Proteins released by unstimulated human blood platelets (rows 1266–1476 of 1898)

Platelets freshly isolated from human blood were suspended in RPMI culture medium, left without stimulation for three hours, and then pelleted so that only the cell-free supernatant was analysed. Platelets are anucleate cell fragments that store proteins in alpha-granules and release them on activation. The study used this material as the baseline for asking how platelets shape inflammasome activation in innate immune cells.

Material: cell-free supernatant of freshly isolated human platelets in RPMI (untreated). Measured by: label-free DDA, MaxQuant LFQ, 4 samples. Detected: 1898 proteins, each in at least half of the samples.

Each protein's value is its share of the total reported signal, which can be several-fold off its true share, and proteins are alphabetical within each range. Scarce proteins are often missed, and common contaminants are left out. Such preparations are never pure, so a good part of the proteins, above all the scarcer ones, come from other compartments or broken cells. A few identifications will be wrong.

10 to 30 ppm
A2ML1 (Alpha-2-macroglobulin-like protein 1) [A8K2U0]; ABCC4 (ATP-binding cassette sub-family C member 4) [O15439]; ABCF1 (ATP-binding cassette sub-family F member 1) [Q8NE71]; AGA (N(4)-(beta-N-acetylglucosaminyl)-L-asparaginase) [P20933]; AHSA1 (Activator of 90 kDa heat shock protein ATPase homolog 1) [O95433]; AP3B1 (AP-3 complex subunit beta-1) [O00203]; APOF (Apolipoprotein F) [Q13790]; ARAP1 (Arf-GAP with Rho-GAP domain, ANK repeat and PH domain-containing protein 1) [Q96P48]; CCDC25 (Coiled-coil domain-containing protein 25) [Q86WR0]; CD40LG (CD40 ligand) [P29965].
CFHR5 (Complement factor H-related protein 5) [Q9BXR6]; CISD2 (CDGSH iron-sulfur domain-containing protein 2) [Q8N5K1]; CPA4 (Carboxypeptidase A4) [Q9UI42]; CTSL (Procathepsin L) [P07711]; DBI (Acyl-CoA-binding protein) [P07108]; DNAJB2 (DnaJ homolog subfamily B member 2) [P25686]; EML4 (Echinoderm microtubule-associated protein-like 4) [Q9HC35]; FN3K (Fructosamine-3-kinase) [Q9H479]; GALNT10 (Polypeptide N-acetylgalactosaminyltransferase 10) [Q86SR1]; GLRX3 (Glutaredoxin-3) [O76003].
GNG11 (Guanine nucleotide-binding protein G(I)/G(S)/G(O) subunit gamma-11) [P61952]; GORASP2 (Golgi reassembly-stacking protein 2) [Q9H8Y8]; HABP2 (Factor VII-activating protease) [Q14520]; HEBP2 (Heme-binding protein 2) [Q9Y5Z4]; HNRNPU (Heterogeneous nuclear ribonucleoprotein U) [Q00839]; HSD17B12 (Very-long-chain 3-oxoacyl-CoA reductase) [Q53GQ0]; IGFBP5 (Insulin-like growth factor-binding protein 5) [P24593]; IPO9 (Importin-9) [Q96P70]; ISLR (Immunoglobulin superfamily containing leucine-rich repeat protein) [O14498]; ISOC1 (Isochorismatase domain-containing protein 1) [Q96CN7].
KPNA1 (Importin subunit alpha-5) [P52294]; LBP (Lipopolysaccharide-binding protein) [P18428]; MASP1 (Mannan-binding lectin serine protease 1) [P48740]; MAT2B (Methionine adenosyltransferase 2 subunit beta) [Q9NZL9]; NAPG (Gamma-soluble NSF attachment protein) [Q99747]; NEK9 (Serine/threonine-protein kinase Nek9) [Q8TD19]; NT5C3A (Cytosolic 5'-nucleotidase 3A) [Q9H0P0]; PITHD1 (PITH domain-containing protein 1) [Q9GZP4]; PRKDC (DNA-dependent protein kinase catalytic subunit) [P78527]; PRPS2 (Ribose-phosphate pyrophosphokinase 2) [P11908].
PSMB5 (Proteasome subunit beta type-5) [P28074]; PSMC4 (26S proteasome regulatory subunit 6B) [Q3T030]; RAB3GAP2 (Rab3 GTPase-activating protein non-catalytic subunit) [Q9H2M9]; RARS1 (Arginine--tRNA ligase, cytoplasmic) [P54136]; RNASET2 (Ribonuclease T2) [O00584]; SERPINA5 (Plasma serine protease inhibitor) [P05154]; SERPINH1 (Serpin H1) [P50454]; SLK (STE20-like serine/threonine-protein kinase) [Q9H2G2]; SLPI (Antileukoproteinase) [P03973]; SNX5 (Sorting nexin-5) [Q9Y5X3].
SQOR (Sulfide:quinone oxidoreductase, mitochondrial) [Q9Y6N5]; STOML2 (Stomatin-like protein 2, mitochondrial) [Q9UJZ1]; STX4 (Syntaxin-4) [Q12846]; STXBP3 (Syntaxin-binding protein 3) [O00186]; TGFBI (Transforming growth factor-beta-induced protein ig-h3) [Q15582]; TMBIM1 (Protein lifeguard 3) [Q969X1]; TNFSF13 (Tumor necrosis factor ligand superfamily member 13) [O75888]; TTC1 (Tetratricopeptide repeat protein 1) [Q99614]; UBA2 (SUMO-activating enzyme subunit 2) [Q9UBT2]; UBE2J1 (Ubiquitin-conjugating enzyme E2 J1) [Q9Y385].
UQCRB (Cytochrome b-c1 complex subunit 7) [P14927]; VAV1 (Proto-oncogene vav) [P15498]; VPS13A (Intermembrane lipid transfer protein VPS13A) [Q96RL7]; VSIR (V-type immunoglobulin domain-containing suppressor of T-cell activation) [Q9H7M9]; ZMPSTE24 (CAAX prenyl protease 1 homolog) [O75844]; ZNRD2 (Protein ZNRD2) [O60232].

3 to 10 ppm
ABRAXAS2 (BRISC complex subunit Abraxas 2) [Q15018]; ACBD3 (Golgi resident protein GCP60) [Q9H3P7]; ACOT7 (Cytosolic acyl coenzyme A thioester hydrolase) [O00154]; ACTL6A (Actin-like protein 6A) [O96019]; ADISSP (Adipose-secreted signaling protein) [Q9GZN8]; AGL (Glycogen debranching enzyme) [P35573]; AIP (AH receptor-interacting protein) [O00170]; AP1S2 (AP-1 complex subunit sigma-2) [P56377]; AP3D1 (AP-3 complex subunit delta-1) [O14617]; APPL1 (DCC-interacting protein 13-alpha) [Q9UKG1]; ASMTL (Probable bifunctional dTTP/UTP pyrophosphatase/methyltransferase protein) [O95671]; ATAD3A/ATAD3B (ATPase family AAA domain-containing protein 3A) [Q9NVI7]; ATP5PF (ATP synthase peripheral stalk subunit F6, mitochondrial) [P18859]; ATP6V1C1 (V-type proton ATPase subunit C 1) [P21283]; ATP6V1G1 (V-type proton ATPase subunit G 1) [O75348]; BOLA2 (BolA-like protein 2) [Q9H3K6]; BRK1 (Protein BRICK1) [Q8WUW1]; C11orf68 (UPF0696 protein C11orf68) [Q9H3H3]; C2 (Complement C2) [P06681]; CA13 (Carbonic anhydrase 13) [Q8N1Q1]; CALCOCO1 (Calcium-binding and coiled-coil domain-containing protein 1) [Q9P1Z2]; CD2AP (CD2-associated protein) [Q9Y5K6]; CD40 (Tumor necrosis factor receptor superfamily member 5) [P25942]; CFD (Complement factor D) [P00746]; CHMP1B (Charged multivesicular body protein 1b) [Q7LBR1]; CNPY2 (Canopy FGF signaling regulator 2) [F8VXJ7]; COL1A2 (Collagen alpha-2(I) chain) [P08123]; COPS5 (COP9 signalosome complex subunit 5) [Q92905]; CPPED1 (Serine/threonine-protein phosphatase CPPED1) [Q9BRF8]; CPXM1 (Probable carboxypeptidase X1) [Q96SM3].
CRP (C-reactive protein) [P02741]; CRYZ (Quinone oxidoreductase) [Q08257]; CTBP1 (C-terminal-binding protein 1) [Q13363]; CUL2 (Cullin-2) [Q13617]; CUL3 (Cullin-3) [Q13618]; DDAH1 (N(G),N(G)-dimethylarginine dimethylaminohydrolase 1) [O94760]; DDX42 (ATP-dependent RNA helicase DDX42) [Q86XP3]; DNAJC5 (DnaJ homolog subfamily C member 5) [Q9H3Z4]; DTYMK (Thymidylate kinase) [P23919]; EIF1AX (Eukaryotic translation initiation factor 1A, X-chromosomal) [P47813]; EIF3L (Eukaryotic translation initiation factor 3 subunit L) [Q9Y262]; EML3 (Echinoderm microtubule-associated protein-like 3) [Q32P44]; EPDR1 (Mammalian ependymin-related protein 1) [Q9UM22]; EZR (Ezrin) [P15311]; FETUB (Fetuin-B) [Q9UGM5]; FKBP4 (Peptidyl-prolyl cis-trans isomerase FKBP4) [Q02790]; FNTA (Protein farnesyltransferase/geranylgeranyltransferase type-1 subunit alpha) [P49354]; FTH1 (Ferritin heavy chain) [P02794]; FYN (Tyrosine-protein kinase Fyn) [P06241]; GALK2 (N-acetylgalactosamine kinase) [Q01415]; GFUS (GDP-L-fucose synthase) [Q13630]; GLA (Alpha-galactosidase A) [P06280]; GPLD1 (Phosphatidylinositol-glycan-specific phospholipase D) [P80108]; GPX4 (Phospholipid hydroperoxide glutathione peroxidase GPX4) [P36969]; GRIPAP1 (GRIP1-associated protein 1) [Q4V328]; GRN (Progranulin) [P28799]; GSTK1 (Glutathione S-transferase kappa 1) [Q9Y2Q3]; HNRNPH3 (Heterogeneous nuclear ribonucleoprotein H3) [P31942]; HNRNPM (Heterogeneous nuclear ribonucleoprotein M) [P52272]; HSPH1 (Heat shock protein 105 kDa) [Q92598].
INPP5A (Inositol polyphosphate-5-phosphatase A) [Q14642]; IPO4 (Importin-4) [Q8TEX9]; IVD (Isovaleryl-CoA dehydrogenase, mitochondrial) [P26440]; IVL (Involucrin) [P07476]; JPT2 (Jupiter microtubule associated homolog 2) [Q9H910]; KHSRP (Far upstream element-binding protein 2) [Q92945]; LMNB1 (Lamin-B1) [P20700]; LPP (Lipoma-preferred partner) [Q93052]; LRPPRC (Leucine-rich PPR motif-containing protein, mitochondrial) [P42704]; LRRC47 (Leucine-rich repeat-containing protein 47) [Q8N1G4]; LUC7L2 (Putative RNA-binding protein Luc7-like 2) [Q9Y383]; LXN (Latexin) [Q9BS40]; LYPLAL1 (Lysophospholipase-like protein 1) [Q5VWZ2]; MAP2K3 (Dual specificity mitogen-activated protein kinase kinase 3) [P46734]; MAT2A (S-adenosylmethionine synthase isoform type-2) [P31153]; MBNL1/MBNL2 (Muscleblind-like protein 1) [Q9NR56]; MCU (Calcium uniporter protein, mitochondrial) [Q8NE86]; MRI1 (Methylthioribose-1-phosphate isomerase) [Q9BV20]; MVP (Major vault protein) [Q14764]; MYCBP (c-Myc-binding protein) [Q2TBP7]; NACA (Nascent polypeptide-associated complex subunit alpha) [Q13765]; NAGK (N-acetyl-D-glucosamine kinase) [Q9UJ70]; NCKIPSD (NCK-interacting protein with SH3 domain) [Q9NZQ3]; NENF (Neudesin) [Q9UMX5]; NIBAN2 (Protein Niban 2) [Q96TA1]; NIT1 (Deaminated glutathione amidase) [Q86X76]; NQO2 (Ribosyldihydronicotinamide dehydrogenase [quinone]) [P16083]; NUMA1 (Nuclear mitotic apparatus protein 1) [Q14980]; OSBP (Oxysterol-binding protein 1) [P22059]; PAM (Peptidyl-glycine alpha-amidating monooxygenase) [P19021].
PGRMC2 (Membrane-associated progesterone receptor component 2) [O15173]; PHGDH (D-3-phosphoglycerate dehydrogenase) [O43175]; PIGR (Polymeric immunoglobulin receptor) [P01833]; PKN1 (Serine/threonine-protein kinase N1) [Q16512]; PLEKHF2 (Pleckstrin homology domain-containing family F member 2) [Q9H8W4]; PMVK (Phosphomevalonate kinase) [Q15126]; PPAT (Amidophosphoribosyltransferase) [Q06203]; PPIL1 (Peptidyl-prolyl cis-trans isomerase-like 1) [Q9Y3C6]; PPP1R7 (Protein phosphatase 1 regulatory subunit 7) [Q15435]; PPP2R2A (Serine/threonine-protein phosphatase 2A 55 kDa regulatory subunit B alpha isoform) [P63151]; PRKAA1 (5'-AMP-activated protein kinase catalytic subunit alpha-1) [Q13131]; PRKAG1 (5'-AMP-activated protein kinase subunit gamma-1) [P54619]; PRPF8 (Pre-mRNA-processing-splicing factor 8) [Q6P2Q9]; PSMB10 (Proteasome subunit beta type-10) [P40306]; PSMD12 (26S proteasome non-ATPase regulatory subunit 12) [O00232]; PSMD4 (26S proteasome non-ATPase regulatory subunit 4) [P55036]; PSMD5 (26S proteasome non-ATPase regulatory subunit 5) [Q16401]; PSME3 (Proteasome activator complex subunit 3) [P61289]; PYM1 (Partner of Y14 and mago) [Q9BRP8]; RABGGTA (Geranylgeranyl transferase type-2 subunit alpha) [Q92696]; RANGAP1 (Ran GTPase-activating protein 1) [P46060]; RNMT (mRNA cap guanine-N(7) methyltransferase) [O43148]; RO60 (RNA-binding protein RO60) [P10155]; RPL26 (Large ribosomal subunit protein uL24) [P61254]; RPS10 [A0A1W2PQS6]; RRAS (Ras-related protein R-Ras) [P10301]; RUVBL2 (RuvB-like 2) [Q9Y230]; SCFD1 (Sec1 family domain-containing protein 1) [Q8WVM8]; SDCBP (Syntenin-1) [O00560]; SGTA (Small glutamine-rich tetratricopeptide repeat-containing protein alpha) [O43765].
SMAP2 (Stromal membrane-associated protein 2) [Q8WU79]; SORD (Sorbitol dehydrogenase) [Q00796]; SPAG9 (C-Jun-amino-terminal kinase-interacting protein 4) [O60271]; SPECC1 (Cytospin-B) [Q5M775]; SPP2 (Secreted phosphoprotein 24) [Q13103]; STAT1 (Signal transducer and activator of transcription 1-alpha/beta) [P42224]; STK38 (Serine/threonine-protein kinase 38) [Q15208]; STON2 (Stonin-2) [Q8WXE9]; STX12 (Syntaxin-12) [Q86Y82]; SUCLG2 (Succinate--CoA ligase [GDP-forming] subunit beta, mitochondrial) [Q96I99]; TMED8 (Protein TMED8) [Q6PL24]; TPST2 (Protein-tyrosine sulfotransferase 2) [O60704]; TRIM28 (Transcription intermediary factor 1-beta) [Q13263]; TSPAN9 (Tetraspanin-9) [O75954]; TTC27 (Tetratricopeptide repeat protein 27) [Q6P3X3]; UBA3 (NEDD8-activating enzyme E1 catalytic subunit) [Q8TBC4]; UBA6 (Ubiquitin-like modifier-activating enzyme 6) [A0AVT1]; UCHL3 (Ubiquitin carboxyl-terminal hydrolase isozyme L3) [P15374]; UMPS (Uridine 5'-monophosphate synthase) [P11172]; USP9X (Ubiquitin carboxyl-terminal hydrolase 9X) [Q93008]; VAT1 (Synaptic vesicle membrane protein VAT-1 homolog) [Q99536]; VPS28 (Vacuolar protein sorting-associated protein 28 homolog) [Q9UK41]; VWA5A (von Willebrand factor A domain-containing protein 5A) [O00534]; WDFY1 (WD repeat and FYVE domain-containing protein 1) [Q8IWB7]; YTHDF2 (YTH domain-containing family protein 2) [Q9Y5A9].